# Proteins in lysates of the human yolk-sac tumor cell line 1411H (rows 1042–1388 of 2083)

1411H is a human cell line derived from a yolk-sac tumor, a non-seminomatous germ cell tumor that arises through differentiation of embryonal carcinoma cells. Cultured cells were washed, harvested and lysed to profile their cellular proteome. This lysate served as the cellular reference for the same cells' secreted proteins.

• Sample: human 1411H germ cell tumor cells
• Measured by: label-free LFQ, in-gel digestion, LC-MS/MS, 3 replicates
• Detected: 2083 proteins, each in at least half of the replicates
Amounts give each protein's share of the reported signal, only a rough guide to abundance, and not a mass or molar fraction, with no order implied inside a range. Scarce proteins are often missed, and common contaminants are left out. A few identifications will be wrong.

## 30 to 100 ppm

| Symbol | Accession | Protein |
| --- | --- | --- |
| ABCB6 | Q9NP58 | ATP-binding cassette sub-family B member 6 |
| ACAA1 | P09110 | 3-ketoacyl-CoA thiolase, peroxisomal |
| ACOT13 | Q9NPJ3 | Acyl-coenzyme A thioesterase 13 |
| ACOT9 | Q9Y305 | Acyl-coenzyme A thioesterase 9, mitochondrial |
| ACTR2 | P61160 | Actin-related protein 2 |
| ADD3 | Q9UEY8 | Gamma-adducin |
| ADNP | Q9H2P0 | Activity-dependent neuroprotector homeobox protein |
| AFDN | P55196 | Afadin |
| AFG3L2 | Q9Y4W6 | Mitochondrial inner membrane m-AAA protease component AFG3L2 |
| AGPAT4 | Q9NRZ5 | 1-acyl-sn-glycerol-3-phosphate acyltransferase delta |
| AIDA | Q96BJ3 | Axin interactor, dorsalization-associated protein |
| AIMP2 | Q13155 | Aminoacyl tRNA synthase complex-interacting multifunctional protein 2 |
| ALDH16A1 | Q8IZ83 | Aldehyde dehydrogenase family 16 member A1 |
| ALDH5A1 | P51649 | Succinate-semialdehyde dehydrogenase, mitochondrial |
| AP1G1 | O43747 | AP-1 complex subunit gamma-1 |
| AP2M1 | Q96CW1 | AP-2 complex subunit mu |
| ARID1A | O14497 | AT-rich interactive domain-containing protein 1A |
| ARID3B | Q8IVW6 | AT-rich interactive domain-containing protein 3B |
| ARL1 | P40616 | ADP-ribosylation factor-like protein 1 |
| ARPC2 | O15144 | Actin-related protein 2/3 complex subunit 2 |
| ARPC4 | P59998 | Actin-related protein 2/3 complex subunit 4 |
| ASAH1 | Q13510 | Acid ceramidase |
| ASH2L | Q9UBL3 | Set1/Ash2 histone methyltransferase complex subunit ASH2 |
| ATIC | P31939 | Bifunctional purine biosynthesis protein ATIC |
| ATP5MK | Q96IX5 | ATP synthase F(0) complex subunit k, mitochondrial |
| ATP6AP2 | O75787 | Renin receptor |
| ATP6V0A1 | Q93050 | V-type proton ATPase 116 kDa subunit a 1 |
| ATP6V0C | P27449 | V-type proton ATPase 16 kDa proteolipid subunit c |
| ATP6V1A | P38606 | V-type proton ATPase catalytic subunit A |
| B4GALT1 | P15291 | Beta-1,4-galactosyltransferase 1 |
| BCAM | P50895 | Basal cell adhesion molecule |
| BCAT2 | O15382 | Branched-chain-amino-acid aminotransferase, mitochondrial |
| BCKDHA | P12694 | 2-oxoisovalerate dehydrogenase subunit alpha, mitochondrial |
| BRIX1 | Q8TDN6 | Ribosome biogenesis protein BRX1 homolog |
| CCDC134 | Q9H6E4 | Coiled-coil domain-containing protein 134 |
| CCNK | O75909 | Cyclin-K |
| CD2BP2 | O95400 | CD2 antigen cytoplasmic tail-binding protein 2 |
| CD9 | P21926 | CD9 antigen |
| CDC40 | O60508 | Pre-mRNA-processing factor 17 |
| CDK1 | P06493 | Cyclin-dependent kinase 1 |
| CDS2 | O95674 | Phosphatidate cytidylyltransferase 2 |
| CERS2 | Q96G23 | Ceramide synthase 2 |
| CHCHD4 | Q8N4Q1 | Mitochondrial intermembrane space import and assembly protein 40 |
| CHLSN | Q9BRJ6 | Protein cholesin |
| CLIC4 | Q9Y696 | Chloride intracellular channel protein 4 |
| CLPB | Q9H078 | Mitochondrial disaggregase |
| CLTA | P09496 | Clathrin light chain A |
| CMAS | Q8NFW8 | N-acylneuraminate cytidylyltransferase |
| CNDP2 | Q96KP4 | Cytosolic non-specific dipeptidase |
| CNNM3 | Q8NE01 | Metal transporter CNNM3 |
| COPZ1 | P61923 | Coatomer subunit zeta-1 |
| COX5A | P20674 | Cytochrome c oxidase subunit 5A, mitochondrial |
| CSNK2B | P67870 | Casein kinase II subunit beta |
| CTNNBL1 | Q8WYA6 | Beta-catenin-like protein 1 |
| CTSB | P07858 | Cathepsin B |
| CTSC | P53634 | Dipeptidyl peptidase 1 |
| CXADR | P78310 | Coxsackievirus and adenovirus receptor |
| CYP27A1 | Q02318 | Sterol 26-hydroxylase, mitochondrial |
| DARS2 | Q6PI48 | Aspartate--tRNA ligase, mitochondrial |
| DBT | P11182 | Lipoamide acyltransferase component of branched-chain alpha-keto acid dehydrogenase complex, mitochondrial |
| DDX24 | Q9GZR7 | ATP-dependent RNA helicase DDX24 |
| DDX6 | P26196 | Probable ATP-dependent RNA helicase DDX6 |
| DHX30 | Q7L2E3 | ATP-dependent RNA helicase DHX30 |
| DLG1 | Q12959 | Disks large homolog 1 |
| DNAJA1 | P31689 | DnaJ homolog subfamily A member 1 |
| DNAJA2 | O60884 | DnaJ homolog subfamily A member 2 |
| DNAJC8 | O75937 | DnaJ homolog subfamily C member 8 |
| DNM2 | P50570 | Dynamin-2 |
| DNTTIP2 | Q5QJE6 | Deoxynucleotidyltransferase terminal-interacting protein 2 |
| DPF2 | Q92785 | Zinc finger protein ubi-d4 |
| EBP | Q15125 | 3-beta-hydroxysteroid-Delta(8),Delta(7)-isomerase |
| ECI2 | O75521 | Enoyl-CoA delta isomerase 2 |
| EEF1E1 | O43324 | Eukaryotic translation elongation factor 1 epsilon-1 |
| EIF2S2 | P20042 | Eukaryotic translation initiation factor 2 subunit 2 |
| EIF3D | O15371 | Eukaryotic translation initiation factor 3 subunit D |
| EIF3F | O00303 | Eukaryotic translation initiation factor 3 subunit F |
| EIF3H | O15372 | Eukaryotic translation initiation factor 3 subunit H |
| EIF3M | Q7L2H7 | Eukaryotic translation initiation factor 3 subunit M |
| EIF4E | P06730 | Eukaryotic translation initiation factor 4E |
| EIF4G2 | P78344 | Eukaryotic translation initiation factor 4 gamma 2 |
| EMC3 | Q9P0I2 | ER membrane protein complex subunit 3 |
| EMC4 | Q5J8M3 | ER membrane protein complex subunit 4 |
| EMC8 | O43402 | ER membrane protein complex subunit 8 |
| EOMES | O95936 | Eomesodermin homolog |
| EPB41 | P11171 | Protein 4.1 |
| ERAL1 | O75616 | GTPase Era, mitochondrial |
| ERGIC1 | Q969X5 | Endoplasmic reticulum-Golgi intermediate compartment protein 1 |
| ERLEC1 | Q96DZ1 | Endoplasmic reticulum lectin 1 |
| ESRP1 | Q6NXG1 | Epithelial splicing regulatory protein 1 |
| EXOSC2 | Q13868 | Exosome complex component RRP4 |
| EXOSC5 | Q9NQT4 | Exosome complex component RRP46 |
| EXOSC6 | Q5RKV6 | Exosome complex component MTR3 |
| EXOSC7 | Q15024 | Exosome complex component RRP42 |
| EXOSC8 | Q96B26 | Exosome complex component RRP43 |
| FAHD1 | Q6P587 | Oxaloacetate tautomerase FAHD1, mitochondrial |
| FAM98A | Q8NCA5 | Protein FAM98A |
| FDXR | P22570 | NADPH:adrenodoxin oxidoreductase, mitochondrial |
| FERMT2 | Q96AC1 | Fermitin family homolog 2 |
| FKBP2 | P26885 | Peptidyl-prolyl cis-trans isomerase FKBP2 |
| FKBP8 | Q14318 | Peptidyl-prolyl cis-trans isomerase FKBP8 |
| FNDC3B | Q53EP0 | Fibronectin type III domain-containing protein 3B |
| FUCA1 | P04066 | Tissue alpha-L-fucosidase |
| G3BP2 | Q9UN86 | Ras GTPase-activating protein-binding protein 2 |
| GALNT2 | Q10471 | Polypeptide N-acetylgalactosaminyltransferase 2 |
| GATAD2A | Q86YP4 | Transcriptional repressor p66-alpha |
| GCSH | P23434 | Glycine cleavage system H protein, mitochondrial |
| GDI1 | P31150 | Rab GDP dissociation inhibitor alpha |
| GET3 | O43681 | ATPase GET3 |
| GHITM | Q9H3K2 | Growth hormone-inducible transmembrane protein |
| GLRX5 | Q86SX6 | Glutaredoxin-related protein 5, mitochondrial |
| GLYR1 | Q49A26 | Cytokine-like nuclear factor N-PAC |
| GM2A | P17900 | Ganglioside GM2 activator |
| GNAI2 | P04899 | Guanine nucleotide-binding protein G(i) subunit alpha-2 |
| GNAQ | P50148 | Guanine nucleotide-binding protein G(q) subunit alpha |
| GOLGB1 | Q14789 | Golgin subfamily B member 1 |
| GORASP2 | Q9H8Y8 | Golgi reassembly-stacking protein 2 |
| GPC1 | P35052 | Glypican-1 |
| GPX4 | P36969 | Phospholipid hydroperoxide glutathione peroxidase GPX4 |
| GRHPR | Q9UBQ7 | Glyoxylate reductase/hydroxypyruvate reductase |
| GRPEL1 | Q9HAV7 | GrpE protein homolog 1, mitochondrial |
| GRWD1 | Q9BQ67 | Glutamate-rich WD repeat-containing protein 1 |
| GSS | P48637 | Glutathione synthetase |
| GTF3C5 | Q9Y5Q8 | General transcription factor 3C polypeptide 5 |
| GUSB | P08236 | Beta-glucuronidase |
| HIGD2A | Q9BW72 | HIG1 domain family member 2A, mitochondrial |
| HMOX2 | P30519 | Heme oxygenase 2 |
| HS2ST1 | Q7LGA3 | Heparan sulfate 2-O-sulfotransferase 1 |
| HSDL2 | Q6YN16 | Hydroxysteroid dehydrogenase-like protein 2 |
| HSPA13 | P48723 | Heat shock 70 kDa protein 13 |
| HSPH1 | Q92598 | Heat shock protein 105 kDa |
| HTATIP2 | Q9BUP3 | Protein HTATIP2 |
| HTATSF1 | O43719 | 17S U2 SnRNP complex component HTATSF1 |
| IPO7 | O95373 | Importin-7 |
| IVD | P26440 | Isovaleryl-CoA dehydrogenase, mitochondrial |
| JUP | P14923 | Junction plakoglobin |
| KRI1 | Q8N9T8 | Protein KRI1 homolog |
| LAMTOR2 | Q9Y2Q5 | Ragulator complex protein LAMTOR2 |
| LAMTOR3 | Q9UHA4 | Ragulator complex protein LAMTOR3 |
| LARP4 | Q71RC2 | La-related protein 4 |
| LARS1 | Q9P2J5 | Leucine--tRNA ligase, cytoplasmic |
| LAS1L | Q9Y4W2 | Ribosomal biogenesis protein LAS1L |
| LBR | Q14739 | Delta(14)-sterol reductase LBR |
| LCLAT1 | Q6UWP7 | Lysocardiolipin acyltransferase 1 |
| LIN7C | Q9NUP9 | Protein lin-7 homolog C |
| LPCAT1 | Q8NF37 | Lysophosphatidylcholine acyltransferase 1 |
| LPCAT3 | Q6P1A2 | Lysophospholipid acyltransferase 5 |
| LRWD1 | Q9UFC0 | Leucine-rich repeat and WD repeat-containing protein 1 |
| LSM2 | Q9Y333 | U6 snRNA-associated Sm-like protein LSm2 |
| LSM3 | P62310 | U6 snRNA-associated Sm-like protein LSm3 |
| LSM8 | O95777 | U6 snRNA-associated Sm-like protein LSm8 |
| LUC7L2 | Q9Y383 | Putative RNA-binding protein Luc7-like 2 |
| MAGEA4 | P43358 | Melanoma-associated antigen 4 |
| MAL2 | Q969L2 | Protein MAL2 |
| MAN1A1 | P33908 | Mannosyl-oligosaccharide 1,2-alpha-mannosidase IA |
| MBOAT7 | Q96N66 | Membrane-bound acylglycerophosphatidylinositol O-acyltransferase MBOAT7 |
| MCM4 | P33991 | DNA replication licensing factor MCM4 |
| MCM5 | P33992 | DNA replication licensing factor MCM5 |
| METAP2 | P50579 | Methionine aminopeptidase 2 |
| MFAP1 | P55081 | Microfibrillar-associated protein 1 |
| MGAT1 | P26572 | Alpha-1,3-mannosyl-glycoprotein 2-beta-N-acetylglucosaminyltransferase |
| MIF | P14174 | Macrophage migration inhibitory factor |
| MINPP1 | Q9UNW1 | Multiple inositol polyphosphate phosphatase 1 |
| MMGT1 | Q8N4V1 | ER membrane protein complex subunit 5 |
| MMUT | P22033 | Methylmalonyl-CoA mutase, mitochondrial |
| MPDU1 | O75352 | Mannose-P-dolichol utilization defect 1 protein |
| MPHOSPH10 | O00566 | U3 small nucleolar ribonucleoprotein protein MPP10 |
| MRE11 | P49959 | Double-strand break repair protein MRE11 |
| MRPL1 | Q9BYD6 | Large ribosomal subunit protein uL1m |
| MRPL11 | Q9Y3B7 | Large ribosomal subunit protein uL11m |
| MRPL13 | Q9BYD1 | Large ribosomal subunit protein uL13m |
| MRPL19 | P49406 | Large ribosomal subunit protein bL19m |
| MRPL24 | Q96A35 | Large ribosomal subunit protein uL24m |
| MRPL28 | Q13084 | Large ribosomal subunit protein bL28m |
| MRPL39 | Q9NYK5 | Large ribosomal subunit protein mL39 |
| MRPL40 | Q9NQ50 | Large ribosomal subunit protein mL40 |
| MRPL46 | Q9H2W6 | Large ribosomal subunit protein mL46 |
| MRPL49 | Q13405 | Large ribosomal subunit protein mL49 |
| MRPS18B | Q9Y676 | Small ribosomal subunit protein mS40 |
| MRPS34 | P82930 | Small ribosomal subunit protein mS34 |
| MRPS7 | Q9Y2R9 | Small ribosomal subunit protein uS7m |
| MSH2 | P43246 | DNA mismatch repair protein Msh2 |
| MSI1 | O43347 | RNA-binding protein Musashi homolog 1 |
| MSI2 | Q96DH6 | RNA-binding protein Musashi homolog 2 |
| MSMO1 | Q15800 | Methylsterol monooxygenase 1 |
| MT-CO2 | P00403 | Cytochrome c oxidase subunit 2 |
| MYLK | Q15746 | Myosin light chain kinase, smooth muscle |
| MYORG | Q6NSJ0 | Myogenesis-regulating glycosidase |
| NACA | Q13765 | Nascent polypeptide-associated complex subunit alpha |
| NCEH1 | Q6PIU2 | Neutral cholesterol ester hydrolase 1 |
| NDUFA10 | O95299 | NADH dehydrogenase [ubiquinone] 1 alpha subcomplex subunit 10, mitochondrial |
| NENF | Q9UMX5 | Neudesin |
| NIPSNAP2 | O75323 | Protein NipSnap homolog 2 |
| NOL9 | Q5SY16 | Polynucleotide 5'-hydroxyl-kinase NOL9 |
| NPTN | Q9Y639 | Neuroplastin |
| NRCAM | Q92823 | Neuronal cell adhesion molecule |
| NUCB2 | P80303 | Nucleobindin-2 |
| NUP160 | Q12769 | Nuclear pore complex protein Nup160 |
| NUP43 | Q8NFH3 | Nucleoporin Nup43 |
| NUP50 | Q9UKX7 | Nuclear pore complex protein Nup50 |
| NUP54 | Q7Z3B4 | Nucleoporin p54 |
| NUP58 | Q9BVL2 | Nucleoporin p58/p45 |
| NUP62 | P37198 | Nuclear pore glycoprotein p62 |
| NUP85 | Q9BW27 | Nuclear pore complex protein Nup85 |
| NXF1 | Q9UBU9 | Nuclear RNA export factor 1 |
| OLA1 | Q9NTK5 | Obg-like ATPase 1 |
| OXSM | Q9NWU1 | 3-oxoacyl-[acyl-carrier-protein] synthase, mitochondrial |
| PABPC4 | Q13310 | Polyadenylate-binding protein 4 |
| PAICS | P22234 | Bifunctional phosphoribosylaminoimidazole carboxylase/phosphoribosylaminoimidazole succinocarboxamide synthetase |
| PAM16 | Q9Y3D7 | Mitochondrial import inner membrane translocase subunit TIM16 |
| PBXIP1 | Q96AQ6 | Pre-B-cell leukemia transcription factor-interacting protein 1 |
| PCMT1 | P22061 | Protein-L-isoaspartate(D-aspartate) O-methyltransferase |
| PDCD6 | O75340 | Programmed cell death protein 6 |
| PDS5A | Q29RF7 | Sister chromatid cohesion protein PDS5 homolog A |
| PDXDC1 | Q6P996 | Pyridoxal-dependent decarboxylase domain-containing protein 1 |
| PEBP1 | P30086 | Phosphatidylethanolamine-binding protein 1 |
| PEX14 | O75381 | Peroxisomal membrane protein PEX14 |
| PGD | P52209 | 6-phosphogluconate dehydrogenase, decarboxylating |
| PGRMC1 | O00264 | Membrane-associated progesterone receptor component 1 |
| PHGDH | O43175 | D-3-phosphoglycerate dehydrogenase |
| PLBD2 | Q8NHP8 | Putative phospholipase B-like 2 |
| PLD3 | Q8IV08 | 5'-3' exonuclease PLD3 |
| PLS3 | P13797 | Plastin-3 |
| POGLUT2 | Q6UW63 | Protein O-glucosyltransferase 2 |
| POLR1A | O95602 | DNA-directed RNA polymerase I subunit RPA1 |
| POLR1C | O15160 | DNA-directed RNA polymerases I and III subunit RPAC1 |
| POLR2C | P19387 | DNA-directed RNA polymerase II subunit RPB3 |
| POLR2E | P19388 | DNA-directed RNA polymerases I, II, and III subunit RPABC1 |
| PON2 | Q15165 | Serum paraoxonase/arylesterase 2 |
| PPIF | P30405 | Peptidyl-prolyl cis-trans isomerase F, mitochondrial |
| PPIH | O43447 | Peptidyl-prolyl cis-trans isomerase H |
| PPIL4 | Q8WUA2 | Peptidyl-prolyl cis-trans isomerase-like 4 |
| PPP1R12A | O14974 | Protein phosphatase 1 regulatory subunit 12A |
| PPP1R8 | Q12972 | Nuclear inhibitor of protein phosphatase 1 |
| PREB | Q9HCU5 | Guanine nucleotide-exchange factor SEC12 |
| PRKAR2A | P13861 | cAMP-dependent protein kinase type II-alpha regulatory subunit |
| PRPF38A | Q8NAV1 | Pre-mRNA-splicing factor 38A |
| PRXL2A | Q9BRX8 | Peroxiredoxin-like 2A |
| PSMA1 | P25786 | Proteasome subunit alpha type-1 |
| PSMC1 | P62191 | 26S proteasome regulatory subunit 4 |
| PSMC3 | P17980 | 26S proteasome regulatory subunit 6A |
| PSMC4 | P43686 | 26S proteasome regulatory subunit 6B |
| PSMC5 | P62195 | 26S proteasome regulatory subunit 8 |
| PSMC6 | P62333 | 26S proteasome regulatory subunit 10B |
| PSMD11 | O00231 | 26S proteasome non-ATPase regulatory subunit 11 |
| PSMD2 | Q13200 | 26S proteasome non-ATPase regulatory subunit 2 |
| PSMD3 | O43242 | 26S proteasome non-ATPase regulatory subunit 3 |
| PSMD4 | P55036 | 26S proteasome non-ATPase regulatory subunit 4 |
| PTCD3 | Q96EY7 | Small ribosomal subunit protein mS39 |
| PTGFRN | Q9P2B2 | Prostaglandin F2 receptor negative regulator |
| PTRH2 | Q9Y3E5 | Peptidyl-tRNA hydrolase 2, mitochondrial |
| PUM3 | Q15397 | Pumilio homolog 3 |
| PYGB | P11216 | Glycogen phosphorylase, brain form |
| QPRT | Q15274 | Nicotinate-nucleotide pyrophosphorylase [carboxylating] |
| RAB17 | Q9H0T7 | Ras-related protein Rab-17 |
| RAB5B | P61020 | Ras-related protein Rab-5B |
| RAB8A | P61006 | Ras-related protein Rab-8A |
| RALA | P11233 | Ras-related protein Ral-A |
| RANBP1 | P43487 | Ran-specific GTPase-activating protein |
| RCL1 | Q9Y2P8 | RNA 3'-terminal phosphate cyclase-like protein |
| RECQL | P46063 | ATP-dependent DNA helicase Q1 |
| RER1 | O15258 | Protein RER1 |
| RFC4 | P35249 | Replication factor C subunit 4 |
| RIF1 | Q5UIP0 | Telomere-associated protein RIF1 |
| RMDN1 | Q96DB5 | Regulator of microtubule dynamics protein 1 |
| RNF2 | Q99496 | E3 ubiquitin-protein ligase RING2 |
| RPL23 | P62829 | Large ribosomal subunit protein uL14 |
| RPL35A | P18077 | Large ribosomal subunit protein eL33 |
| RPL38 | P63173 | Large ribosomal subunit protein eL38 |
| RPS15 | P62841 | Small ribosomal subunit protein uS19 |
| RRP1 | P56182 | Ribosomal RNA processing protein 1 homolog A |
| RRP12 | Q5JTH9 | RRP12-like protein |
| S100A11 | P31949 | Protein S100-A11 |
| S100A13 | Q99584 | Protein S100-A13 |
| SAP18 | O00422 | Histone deacetylase complex subunit SAP18 |
| SAR1A | Q9NR31 | Small COPII coat GTPase SAR1A |
| SART1 | O43290 | U4/U6.U5 tri-snRNP-associated protein 1 |
| SCAMP1 | O15126 | Secretory carrier-associated membrane protein 1 |
| SCCPDH | Q8NBX0 | Saccharopine dehydrogenase-like oxidoreductase |
| SCD | O00767 | Stearoyl-CoA desaturase |
| SCML2 | Q9UQR0 | Sex comb on midleg-like protein 2 |
| SDF2L1 | Q9HCN8 | Stromal cell-derived factor 2-like protein 1 |
| SDHB | P21912 | Succinate dehydrogenase [ubiquinone] iron-sulfur subunit, mitochondrial |
| SEC11A | P67812 | Signal peptidase complex catalytic subunit SEC11A |
| SEC23A | Q15436 | Protein transport protein Sec23A |
| SEC61G | P60059 | Protein transport protein Sec61 subunit gamma |
| SEMA4C | Q9C0C4 | Semaphorin-4C |
| SERPINE2 | P07093 | Glia-derived nexin |
| SGSH | P51688 | N-sulphoglucosamine sulphohydrolase |
| SIN3A | Q96ST3 | Paired amphipathic helix protein Sin3a |
| SKIC8 | Q9GZS3 | Superkiller complex protein 8 |
| SKP1 | P63208 | S-phase kinase-associated protein 1 |
| SLC25A22 | Q9H936 | Mitochondrial glutamate carrier 1 |
| SLTM | Q9NWH9 | SAFB-like transcription modulator |
| SMARCA4 | P51532 | SWI/SNF-related matrix-associated actin-dependent regulator of chromatin subfamily A member 4 |
| SMARCE1 | Q969G3 | SWI/SNF-related matrix-associated actin-dependent regulator of chromatin subfamily E member 1 |
| SNRPC | P09234 | U1 small nuclear ribonucleoprotein C |
| SNTB1 | Q13884 | Beta-1-syntrophin |
| SNX9 | Q9Y5X1 | Sorting nexin-9 |
| SOAT1 | P35610 | Sterol O-acyltransferase 1 |
| SPINT2 | O43291 | Kunitz-type protease inhibitor 2 |
| SPOUT1 | Q5T280 | 28S rRNA (uridine-N(3))-methyltransferase |
| SPTLC1 | O15269 | Serine palmitoyltransferase 1 |
| SQLE | Q14534 | Squalene monooxygenase |
| SRP54 | P61011 | Signal recognition particle subunit SRP54 |
| SRSF11 | Q05519 | Serine/arginine-rich splicing factor 11 |
| ST13/ST13P4/ST13P5 | P50502 | Hsc70-interacting protein |
| STAG2 | Q8N3U4 | Cohesin subunit SA-2 |
| STX3 | Q13277 | Syntaxin-3 |
| SURF6 | O75683 | Surfeit locus protein 6 |
| SYPL1 | C9JYN0 | Synaptophysin like 1 |
| TACO1 | Q9BSH4 | Translational activator of cytochrome c oxidase 1 |
| TBL2 | Q9Y4P3 | Transducin beta-like protein 2 |
| TBRG4 | Q969Z0 | FAST kinase domain-containing protein 4 |
| THOC5 | Q13769 | THO complex subunit 5 |
| TMED1 | Q13445 | Transmembrane emp24 domain-containing protein 1 |
| TMED2 | Q15363 | Transmembrane emp24 domain-containing protein 2 |
| TMED4 | Q7Z7H5 | Transmembrane emp24 domain-containing protein 4 |
| TMEM165 | Q9HC07 | Putative divalent cation/proton antiporter TMEM165 |
| TMOD3 | Q9NYL9 | Tropomodulin-3 |
| TOE1 | Q96GM8 | Target of EGR1 protein 1 |
| TPM2 | P07951 | Tropomyosin beta chain |
| TPX2 | Q9ULW0 | Targeting protein for Xklp2 |
| TRMT1L | Q7Z2T5 | tRNA (guanine(27)-N(2))-dimethyltransferase |
| TSFM | P43897 | Elongation factor Ts, mitochondrial |
| UBA2 | Q9UBT2 | SUMO-activating enzyme subunit 2 |
| UBXN4 | Q92575 | UBX domain-containing protein 4 |
| UHRF1 | Q96T88 | E3 ubiquitin-protein ligase UHRF1 |
| UPF1 | Q92900 | Regulator of nonsense transcripts 1 |
| UQCR10 | Q9UDW1 | Cytochrome b-c1 complex subunit 9 |
| UQCRB | P14927 | Cytochrome b-c1 complex subunit 7 |
| USP10 | Q14694 | Ubiquitin carboxyl-terminal hydrolase 10 |
| USP7 | Q93009 | Ubiquitin carboxyl-terminal hydrolase 7 |
| UTP6 | Q9NYH9 | U3 small nucleolar RNA-associated protein 6 homolog |
| VWF | P04275 | von Willebrand factor |
| WARS1 | P23381 | Tryptophan--tRNA ligase, cytoplasmic |
| WBP11 | Q9Y2W2 | WW domain-binding protein 11 |
| WDFY1 | Q8IWB7 | WD repeat and FYVE domain-containing protein 1 |
| WDR33 | Q9C0J8 | pre-mRNA 3' end processing protein WDR33 |
| WDR82 | Q6UXN9 | WD repeat-containing protein 82 |
| XRCC1 | P18887 | DNA repair protein XRCC1 |
| YTHDC1 | Q96MU7 | YTH domain-containing protein 1 |
| YTHDF2 | Q9Y5A9 | YTH domain-containing family protein 2 |
| YWHAG | P61981 | 14-3-3 protein gamma |
| YWHAH | Q04917 | 14-3-3 protein eta |
| ZC3H11A | O75152 | Zinc finger CCCH domain-containing protein 11A |
| ZC3HAV1 | Q7Z2W4 | Zinc finger CCCH-type antiviral protein 1 |
| ZNF638 | Q14966 | Zinc finger protein 638 |